# Escherichia coli Peptidoglycan L,D-endopeptidase MepK (mepK)

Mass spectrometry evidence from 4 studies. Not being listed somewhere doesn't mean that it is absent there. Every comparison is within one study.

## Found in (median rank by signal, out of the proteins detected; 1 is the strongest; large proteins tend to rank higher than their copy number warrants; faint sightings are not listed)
* cultured cells (Escherichia coli with Escherichia virus T7) | #1600 of 2700 (1 study)

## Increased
* Escherichia coli K-12 cells growing in LB; 90 min outgrowth vs stationary phase (0 min): quantified only in 90 min (n=2)
* Escherichia coli K-12 MG1655 cells grown in Gutnick minimal medium and nitrogen-starved for 24 h; sdsR deletion vs wild type: 3.1x (n=3)
* Escherichia coli K-12 MG1655 cells grown in Gutnick minimal medium and nitrogen-starved for 24 h; hfq deletion vs wild type: 1.9x (n=3)

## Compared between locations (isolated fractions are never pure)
* Escherichia coli cultured cells; outer membrane vesicles vs parent whole bacteria: 60x higher (n=3)